Title: PC 36:8

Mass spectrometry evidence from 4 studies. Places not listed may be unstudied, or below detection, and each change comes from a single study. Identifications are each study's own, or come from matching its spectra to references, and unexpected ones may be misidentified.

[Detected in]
eggs (Aedes albopictus)	1 study
skeletal muscle (Danio rerio)	1 study
blood plasma (Homo sapiens)	1 study
kidney (Mus musculus)	1 study